**Positive-mode lipids in the cerebrum of female non-transgenic mice on control diet**

Right hemi-cerebra were taken from female wild-type control mice fed a purified control diet. The tissue was freeze-dried and powdered, and the lipids were measured by direct-infusion shotgun lipidomics in positive ion mode. These animals are the non-transgenic reference for the 5xFAD amyloid model, which carries human APP and PSEN1 mutations.

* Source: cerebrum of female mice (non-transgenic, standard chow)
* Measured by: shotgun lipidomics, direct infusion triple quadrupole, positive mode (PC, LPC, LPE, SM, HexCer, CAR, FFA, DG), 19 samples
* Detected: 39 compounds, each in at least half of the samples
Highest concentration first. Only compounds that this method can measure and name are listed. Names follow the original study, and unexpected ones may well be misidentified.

PC 16:0_18:1; PC 16:0_16:0; PC 18:0_18:1; HexCer 18:1;O2/24:1; SM 18:1;O2/18:0; HexCer 18:1;O2/22:0;O; PC 18:0_22:6; HexCer 18:1;O2/23:0;O; PC 16:0_18:2; LPE 22:6; HexCer 18:1;O2/24:0;O: detected in 10 of 19; HexCer 18:1;O2/22:0; LPC 16:0; SM 18:1;O2/18:1.
LPE 18:0; LPE 18:1; LPE 16:1; HexCer 18:1;O2/18:0; SM 18:1;O2/24:1; LPE 20:4; HexCer 18:1;O2/22:1; HexCer 18:1;O2/24:2; HexCer 18:1;O2/20:0;O; HexCer 18:1;O2/18:0;O; LPC 18:0; SM 18:1;O2/22:0; LPE 16:0; LPC 18:1.
PC O-16:0/18:0; LPE P-18:0; LPE 22:4; LPE P-16:0; SM 18:1;O2/16:0; LPE P-18:1; LPC 14:1; HexCer 18:1;O2/20:0; LPE 20:1; LPC 20:4; LPC 22:6.

Phosphatidylcholines with palmitate, stearate and oleate dominate, followed by very-long-chain hexosylceramides and stearoyl sphingomyelin. Both of these lipid classes are abundant in myelin.